## 5573033 Xylulose kinase in Aedes aegypti

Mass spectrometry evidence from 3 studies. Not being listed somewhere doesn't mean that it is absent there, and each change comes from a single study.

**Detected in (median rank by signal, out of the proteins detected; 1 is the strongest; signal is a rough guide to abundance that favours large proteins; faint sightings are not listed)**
- testis (Aedes aegypti with Wolbachia pipientis) — no. 490 of 2400 (1 study)
- Aag-2 cells — no. 530 of 1400 (1 study)
- Aag-2 cells (Aedes aegypti with Chikungunya virus) — no. 520 of 1300 (1 study)
- midgut — no. 1400 of 2900 (1 study)

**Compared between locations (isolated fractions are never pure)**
- early embryo vs testis, in Aedes aegypti: quantified only in testis (n=3)